# Sodium/hydrogen exchanger 2 (ZEAMMB73_Zm00001d026118) in Zea mays [A0A1D6JCS1]

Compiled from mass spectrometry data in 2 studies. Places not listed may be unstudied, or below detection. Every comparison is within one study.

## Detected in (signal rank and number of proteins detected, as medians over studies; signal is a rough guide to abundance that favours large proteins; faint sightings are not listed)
- leaf | rank 610 of 1700 (1 study)
- root | rank 1100 of 2200 (1 study)

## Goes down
- water stress vs well-watered — leaves of drought-sensitive popcorn inbred line L61 (Zea mays var. everta) — 1.6-fold (n=3)